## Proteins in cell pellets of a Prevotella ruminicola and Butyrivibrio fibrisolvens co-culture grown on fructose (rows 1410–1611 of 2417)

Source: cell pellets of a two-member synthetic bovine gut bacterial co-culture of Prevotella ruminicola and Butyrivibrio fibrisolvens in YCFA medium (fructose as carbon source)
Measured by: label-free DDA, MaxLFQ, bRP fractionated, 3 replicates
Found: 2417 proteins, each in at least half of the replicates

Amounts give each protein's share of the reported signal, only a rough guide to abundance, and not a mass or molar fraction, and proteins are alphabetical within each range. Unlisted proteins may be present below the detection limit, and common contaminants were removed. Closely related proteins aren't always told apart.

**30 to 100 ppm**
AVO74441.1 50S ribosomal protein L15 from Megasphaera elsdenii
SHH02806.1 1,4-alpha-glucan branching enzyme from Butyrivibrio fibrisolvens
SHH03162.1 chorismate synthase from Butyrivibrio fibrisolvens
SHH03328.1 hypothetical protein SAMN02745229_00046 from Butyrivibrio fibrisolvens
SHH04374.1 hypothetical protein SAMN02745229_00074 from Butyrivibrio fibrisolvens
SHH11288.1 Methyltransferase domain-containing protein from Butyrivibrio fibrisolvens
SHH13067.1 conserved hypothetical protein, ribA/ribD-fused from Butyrivibrio fibrisolvens
SHH13385.1 ADP-ribose pyrophosphatase from Butyrivibrio fibrisolvens
SHH41470.1 hypothetical protein SAMN02745229_00383 from Butyrivibrio fibrisolvens
SHH42051.1 zinc-ribbon domain-containing protein from Butyrivibrio fibrisolvens
SHH44557.1 Flavin reductase like domain-containing protein from Butyrivibrio fibrisolvens
SHH48159.1 16S rRNA processing protein RimM from Butyrivibrio fibrisolvens
SHH48393.1 ribosome biogenesis GTPase A from Butyrivibrio fibrisolvens
SHH48893.1 zinc-ribbon domain-containing protein from Butyrivibrio fibrisolvens
SHH52133.1 histidinol-phosphatase (PHP family) from Butyrivibrio fibrisolvens
SHH52500.1 ATP-binding cassette, subfamily B from Butyrivibrio fibrisolvens
SHH57962.1 Galactose mutarotase from Butyrivibrio fibrisolvens
SHH68683.1 tRNA (cytidine/uridine-2'-O-)-methyltransferase from Butyrivibrio fibrisolvens
SHH69474.1 Pyridoxamine 5'-phosphate oxidase from Butyrivibrio fibrisolvens
SHH84378.1 NAD(P)H dehydrogenase (quinone) from Butyrivibrio fibrisolvens
SHH85849.1 Endo-1,4-beta-xylanase, GH35 family from Butyrivibrio fibrisolvens
SHH85878.1 Beta-xylosidase from Butyrivibrio fibrisolvens
SHH87936.1 MutS domain V from Butyrivibrio fibrisolvens
SHH88580.1 glycogen operon protein from Butyrivibrio fibrisolvens
SHH88659.1 tRNA-2-methylthio-N6-dimethylallyladenosine synthase from Butyrivibrio fibrisolvens
SHH88752.1 Cystathionine beta-lyase family protein involved in aluminum resistance from Butyrivibrio fibrisolvens
SHH89231.1 Sugar kinase of the NBD/HSP70 family, may contain an N-terminal HTH domain from Butyrivibrio fibrisolvens
SHH89950.1 small GTP-binding protein domain-containing protein from Butyrivibrio fibrisolvens
SHH90585.1 4-methyl-5(b-hydroxyethyl)-thiazole monophosphate biosynthesis from Butyrivibrio fibrisolvens
SHH92903.1 hypothetical protein SAMN02745229_01199 from Butyrivibrio fibrisolvens
SHH93109.1 hypothetical protein SAMN02745229_01207 from Butyrivibrio fibrisolvens
SHH94127.1 transcription termination factor Rho from Butyrivibrio fibrisolvens
SHH94243.1 Predicted component of the ribosome quality control (RQC) complex, YloA/Tae2 family, contains fibronectin-binding (FbpA) and DUF814 domains from Butyrivibrio fibrisolvens
SHH94440.1 cytidine deaminase from Butyrivibrio fibrisolvens
SHH94493.1 hypothetical protein SAMN02745229_01273 from Butyrivibrio fibrisolvens
SHI03273.1 Glycosyltransferase involved in cell wall bisynthesis from Butyrivibrio fibrisolvens
SHI03760.1 putative hydrolase of the HAD superfamily from Butyrivibrio fibrisolvens
SHI03810.1 dTDP-4-amino-4,6-dideoxygalactose transaminase from Butyrivibrio fibrisolvens
SHI04368.1 UDP-N-acetylmuramate--alanine ligase from Butyrivibrio fibrisolvens
SHI11162.1 protein-tyrosine phosphatase from Butyrivibrio fibrisolvens
SHI12961.1 hydrogenase expression/formation protein HypE from Butyrivibrio fibrisolvens
SHI13248.1 HPr Serine kinase C-terminal domain-containing protein from Butyrivibrio fibrisolvens
SHI13559.1 hypothetical protein SAMN02745229_01626 from Butyrivibrio fibrisolvens
SHI13586.1 DNA helicase-2 / ATP-dependent DNA helicase PcrA from Butyrivibrio fibrisolvens
SHI15216.1 cell division topological specificity factor from Butyrivibrio fibrisolvens
SHI15286.1 hypothetical protein SAMN02745229_01690 from Butyrivibrio fibrisolvens
SHI16014.1 Uncharacterized membrane protein from Butyrivibrio fibrisolvens
SHI17699.1 LacI family transcriptional regulator from Butyrivibrio fibrisolvens
SHI18262.1 hypothetical protein SAMN02745229_01900 from Butyrivibrio fibrisolvens
SHI18358.1 simple sugar transport system permease protein from Butyrivibrio fibrisolvens
SHI18551.1 2',3'-cyclic-nucleotide 2'-phosphodiesterase / 3'-nucleotidase from Butyrivibrio fibrisolvens
SHI19987.1 LacI family transcriptional regulator from Butyrivibrio fibrisolvens
SHI20554.1 hypothetical protein SAMN02745229_02067 from Butyrivibrio fibrisolvens
SHI20620.1 ribonuclease J from Butyrivibrio fibrisolvens
SHI22243.1 hypothetical protein SAMN02745229_02162 from Butyrivibrio fibrisolvens
SHI23152.1 Phosphopantetheine adenylyltransferase from Butyrivibrio fibrisolvens
SHI23224.1 phosphoribosyl-ATP pyrophosphatase /phosphoribosyl-AMP cyclohydrolase from Butyrivibrio fibrisolvens
SHI23258.1 radical SAM family uncharacterized protein from Butyrivibrio fibrisolvens
SHI24479.1 phenylacetate-CoA ligase from Butyrivibrio fibrisolvens
SHI25265.1 uncharacterized protein, PH0010 family/AmmeMemoRadiSam system protein A/AmmeMemoRadiSam system protein B from Butyrivibrio fibrisolvens
SHI25466.1 acetylornithine/N-succinyldiaminopimelate aminotransferase from Butyrivibrio fibrisolvens
SHI25858.1 fumarate hydratase subunit alpha from Butyrivibrio fibrisolvens
SHI25992.1 cysteine desulfurase / selenocysteine lyase from Butyrivibrio fibrisolvens
SHI26302.1 hypothetical protein SAMN02745229_02553 from Butyrivibrio fibrisolvens
SHI26933.1 poly-gamma-glutamate synthesis protein (capsule biosynthesis protein) from Butyrivibrio fibrisolvens
SHI27125.1 methionyl aminopeptidase from Butyrivibrio fibrisolvens
SHI27696.1 phosphoribosylaminoimidazole-succinocarboxamide synthase from Butyrivibrio fibrisolvens
SHI28085.1 IMP cyclohydrolase from Butyrivibrio fibrisolvens
SHI28400.1 CDP-glucose 4,6-dehydratase from Butyrivibrio fibrisolvens
SHI29250.1 5-bromo-4-chloroindolyl phosphate hydrolysis protein from Butyrivibrio fibrisolvens
SHI29681.1 beta-glucosidase from Butyrivibrio fibrisolvens
SHI29737.1 alpha-L-fucosidase from Butyrivibrio fibrisolvens
SHI31614.1 mannose-1-phosphate guanylyltransferase from Butyrivibrio fibrisolvens
SHI32436.1 ABC-type multidrug transport system, ATPase and permease component from Butyrivibrio fibrisolvens
SHI32531.1 Glycosyl transferase family 2 from Butyrivibrio fibrisolvens
SHI32913.1 Glycosyl transferase family 11 from Butyrivibrio fibrisolvens
SHI36343.1 RNA methyltransferase, TrmH family from Butyrivibrio fibrisolvens
SHI36380.1 pyrroline-5-carboxylate reductase from Butyrivibrio fibrisolvens
SHI38486.1 alpha-galactosidase from Butyrivibrio fibrisolvens
SHI39334.1 ABC-2 type transport system ATP-binding protein from Butyrivibrio fibrisolvens
SHI43775.1 1-acyl-sn-glycerol-3-phosphate acyltransferase from Butyrivibrio fibrisolvens
SHI45607.1 sulfate permease, SulP family from Butyrivibrio fibrisolvens
SHI45796.1 tRNA(Ile)-lysidine synthase TilS/MesJ from Butyrivibrio fibrisolvens
SHI46116.1 D-methionine transport system ATP-binding protein from Butyrivibrio fibrisolvens
SHI47148.1 putative hydrolase of the HAD superfamily from Butyrivibrio fibrisolvens
SHI47229.1 hypothetical protein SAMN02745229_03148 from Butyrivibrio fibrisolvens
SHI52050.1 UDP-N-acetylmuramate dehydrogenase from Butyrivibrio fibrisolvens
SHI56557.1 tRNA uridine 5-carboxymethylaminomethyl modification enzyme from Butyrivibrio fibrisolvens
SHI59729.1 1-deoxy-D-xylulose-5-phosphate synthase from Butyrivibrio fibrisolvens
SHI61891.1 L-ribulose-5-phosphate 4-epimerase from Butyrivibrio fibrisolvens
SHI61943.1 xylulokinase from Butyrivibrio fibrisolvens
SHI72715.1 hypothetical protein SAMN02745229_03529 from Butyrivibrio fibrisolvens
SHI73051.1 ABC-2 type transport system ATP-binding protein from Butyrivibrio fibrisolvens
SHI74787.1 putative ABC transport system ATP-binding protein from Butyrivibrio fibrisolvens
SHI76335.1 Cytidylate kinase from Butyrivibrio fibrisolvens
SHI76377.1 TRAP transporter, 4TM/12TM fusion protein from Butyrivibrio fibrisolvens
SHI82930.1 Glycosyl hydrolases family 43 from Butyrivibrio fibrisolvens
SHI89870.1 uncharacterized protein SAMN02745229_03801 from Butyrivibrio fibrisolvens
SHI90019.1 single-stranded-DNA-specific exonuclease from Butyrivibrio fibrisolvens
SHI90297.1 23S rRNA (adenine2503-C2)-methyltransferase from Butyrivibrio fibrisolvens
SHI90422.1 ribosome biogenesis GTPase from Butyrivibrio fibrisolvens
SHI92754.1 4-alpha-glucanotransferase from Butyrivibrio fibrisolvens
SHI93370.1 alpha-N-arabinofuranosidase from Butyrivibrio fibrisolvens
SHI94539.1 amino acid adenylation domain-containing protein from Butyrivibrio fibrisolvens
SHI94798.1 UTP-glucose-1-phosphate uridylyltransferase from Butyrivibrio fibrisolvens
SHI95531.1 Ca-activated chloride channel family protein from Butyrivibrio fibrisolvens
SHI95698.1 glutamate synthase (NADPH/NADH) small chain from Butyrivibrio fibrisolvens
SHI97964.1 putative ATPase from Butyrivibrio fibrisolvens
SHI98181.1 ATP-dependent Clp protease ATP-binding subunit ClpB from Butyrivibrio fibrisolvens
SHJ04042.1 Right handed beta helix region from Butyrivibrio fibrisolvens
SHJ04542.1 Uncharacterized protein YPO0396 from Butyrivibrio fibrisolvens
SHJ06167.1 hypothetical protein SAMN02745229_04046 from Butyrivibrio fibrisolvens
SHJ07763.1 Methyltransferase domain-containing protein from Butyrivibrio fibrisolvens
SHJ11854.1 methyl-accepting chemotaxis protein from Butyrivibrio fibrisolvens
WP_013063018.1 NAD(P)H-dependent oxidoreductase from Prevotella ruminicola
WP_013063020.1 7-cyano-7-deazaguanine synthase QueC
WP_013063066.1 RidA family protein from Prevotella ruminicola
WP_013063149.1 RagB/SusD family nutrient uptake outer membrane protein from Prevotella ruminicola
WP_013063211.1 aldo/keto reductase
WP_013063226.1 FAD-binding protein from Prevotella ruminicola
WP_013063327.1 VWA domain-containing protein from Prevotella ruminicola
WP_013063551.1 9-O-acetylesterase
WP_013063564.1 copper homeostasis protein CutC from Prevotella ruminicola
WP_013063570.1 protein phosphatase 2C domain-containing protein from Prevotella ruminicola
WP_013063591.1 NAD kinase from Prevotella ruminicola
WP_013063611.1 CinA family protein
WP_013063638.1 transcription elongation factor GreA
WP_013063665.1 HIT family protein from Prevotella ruminicola
WP_013063718.1 hypothetical protein
WP_013063752.1 stress protein from Prevotella ruminicola
WP_013063814.1 carbon-nitrogen hydrolase from Prevotella ruminicola
WP_013063899.1 glycoside hydrolase family 92 protein from Prevotella ruminicola
WP_013063925.1 HU family DNA-binding protein from Prevotella ruminicola
WP_013063955.1 SusC/RagA family TonB-linked outer membrane protein from Prevotella ruminicola
WP_013064006.1 NUDIX hydrolase
WP_013064084.1 undecaprenyldiphospho-muramoylpentapeptide beta-N-acetylglucosaminyltransferase from Prevotella ruminicola
WP_013064094.1 branched-chain amino acid aminotransferase from Prevotella ruminicola
WP_013064138.1 alpha-glucan family phosphorylase from Prevotella ruminicola
WP_013064139.1 phenylalanine--tRNA ligase subunit beta from Prevotella ruminicola
WP_013064169.1 pantoate--beta-alanine ligase from Prevotella ruminicola
WP_013064205.1 CoA ligase from Prevotella ruminicola
WP_013064234.1 signal recognition particle-docking protein FtsY from Prevotella ruminicola
WP_013064270.1 bifunctional metallophosphatase/5'-nucleotidase from Prevotella ruminicola
WP_013064328.1 hypothetical protein from Prevotella ruminicola
WP_013064371.1 phenylalanine--tRNA ligase subunit alpha
WP_013064474.1 cell envelope biogenesis protein LolA from Prevotella ruminicola
WP_013064486.1 mannitol dehydrogenase family protein from Prevotella ruminicola
WP_013064494.1 transcriptional regulator from Prevotella ruminicola
WP_013064510.1 redox-regulated ATPase YchF
WP_013064523.1 phosphate-binding protein from Prevotella ruminicola
WP_013064537.1 6-phosphofructokinase
WP_013064549.1 ABC transporter ATP-binding protein
WP_013064748.1 type I DNA topoisomerase
WP_013064788.1 phosphoribosylaminoimidazolesuccinocarboxamide synthase
WP_013064796.1 putative transporter
WP_013064886.1 hypothetical protein from Prevotella ruminicola
WP_013064909.1 alpha-glucuronidase from Prevotella ruminicola
WP_013064926.1 isoprenyl transferase from Prevotella ruminicola
WP_013064977.1 thiazole synthase from Prevotella ruminicola
WP_013064980.1 bifunctional 3-deoxy-7-phosphoheptulonate synthase/chorismate mutase type II
WP_013064993.1 hypothetical protein
WP_013065016.1 glutamate--tRNA ligase from Prevotella ruminicola
WP_013065020.1 glutamine-hydrolyzing GMP synthase
WP_013065046.1 uridine kinase
WP_013065057.1 hypothetical protein from Prevotella ruminicola
WP_013065143.1 hypothetical protein from Prevotella ruminicola
WP_013065164.1 carboxylesterase family protein from Prevotella ruminicola
WP_013065192.1 succinate CoA transferase
WP_013065195.1 starch-binding protein from Prevotella ruminicola
WP_013065237.1 RagB/SusD family nutrient uptake outer membrane protein from Prevotella ruminicola
WP_013065248.1 MaoC family dehydratase
WP_013065288.1 TonB-dependent receptor from Prevotella ruminicola
WP_013065303.1 DUF2807 domain-containing protein from Prevotella ruminicola
WP_013065330.1 winged helix-turn-helix transcriptional regulator
WP_013065388.1 redoxin domain-containing protein from Prevotella ruminicola
WP_013065407.1 F0F1 ATP synthase subunit delta
WP_013065557.1 AMP-binding protein from Prevotella ruminicola
WP_013065569.1 glyceraldehyde 3-phosphate reductase from Prevotella ruminicola
WP_013065589.1 6,7-dimethyl-8-ribityllumazine synthase
WP_013065617.1 peptidase T from Prevotella ruminicola
WP_013065628.1 chorismate synthase from Prevotella ruminicola
WP_013065696.1 methylmalonyl Co-A mutase-associated GTPase MeaB from Prevotella ruminicola
WP_013065717.1 DUF4957 domain-containing protein from Prevotella ruminicola
WP_033149566.1 carboxypeptidase-like regulatory domain-containing protein
WP_033151026.1 DNA helicase RecQ
WP_041385474.1 SPFH domain-containing protein from Prevotella ruminicola
WP_041385552.1 SGNH/GDSL hydrolase family protein from Prevotella ruminicola
WP_041385587.1 C1 family peptidase
WP_041385854.1 5-dehydro-4-deoxy-D-glucuronate isomerase from Prevotella ruminicola
WP_041386072.1 RagB/SusD family nutrient uptake outer membrane protein from Prevotella ruminicola
WP_041386154.1 DUF5110 domain-containing protein from Prevotella ruminicola
WP_041386304.1 hypothetical protein from Prevotella ruminicola
WP_049769067.1 response regulator from Prevotella ruminicola
WP_049769168.1 insulinase family protein from Prevotella ruminicola
WP_049769184.1 TonB-dependent receptor from Prevotella ruminicola
WP_074683718.1 glycoside hydrolase family 92 protein from Prevotella ruminicola
WP_091860938.1 acyl-CoA thioesterase
WP_143040074.1 bifunctional UDP-3-O-[3-hydroxymyristoyl] N-acetylglucosamine deacetylase/3-hydroxyacyl-ACP dehydratase
WP_143040078.1 family 43 glycosylhydrolase from Prevotella ruminicola
WP_143040090.1 beta-glucosidase from Prevotella ruminicola
WP_143040096.1 alpha-N-arabinofuranosidase from Prevotella ruminicola
xyn10D-fae1A Endo-1,4-beta-xylanase/feruloyl esterase from Xylanibacter ruminicola